Title: PC 14:0_18:3

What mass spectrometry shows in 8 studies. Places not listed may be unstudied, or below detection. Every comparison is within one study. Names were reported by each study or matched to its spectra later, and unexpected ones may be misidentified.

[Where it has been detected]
  skeletal muscle (Danio rerio) | 1 study
  MCF-7 cells (Homo sapiens) | 1 study
  A549 cells (Homo sapiens) | 1 study
  MIA PaCa-2 cells (Homo sapiens) | 1 study
  RCC4 cells (Homo sapiens) | 1 study
  dorsolateral prefrontal cortex (Homo sapiens) | 1 study
  white adipose tissue (Myotis lucifugus) | 1 study

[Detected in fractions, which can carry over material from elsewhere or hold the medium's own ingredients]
  skeletal muscle, mitochondria (Mus musculus) | 1 study